Os07g0189800 (Os07g0189800 protein) in Oryza sativa

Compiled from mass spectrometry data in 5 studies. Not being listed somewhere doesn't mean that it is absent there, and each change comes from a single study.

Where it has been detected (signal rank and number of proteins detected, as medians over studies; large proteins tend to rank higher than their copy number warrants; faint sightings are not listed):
shoot (Oryza sativa with Rhizoctonia solani) [no. 2700 of 4300 (1 study)]
shoot [no. 2700 of 4300 (1 study)]
leaf [no. 4000 of 7700 (4 studies, 3400 to 4400)]

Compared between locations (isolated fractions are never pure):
Oryza sativa | seed vs leaf | 2.2× lower (n=3)